# Pi16 – Peptidase inhibitor 16 in Rattus norvegicus [A0A1W2Q642]

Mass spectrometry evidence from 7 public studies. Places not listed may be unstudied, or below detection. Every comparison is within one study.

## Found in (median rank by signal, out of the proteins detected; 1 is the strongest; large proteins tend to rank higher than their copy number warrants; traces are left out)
urine [#860 of 1900 (1 study)]
biotube graft [#1100 of 1600 (1 study)]
prostate [#1900 of 3900 (1 study)]
neurointermediate lobe of pituitary [#3900 of 7300 (2 studies, 3800 to 4100)]

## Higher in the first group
hippocampus of 8.5-month-old male rats; NHE6 knockout vs wild type: 1.8× (n=7)

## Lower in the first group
rat alveolar macrophage NR8383 cells; iE-DAP (24 h) vs untreated: 2.6× (n=4)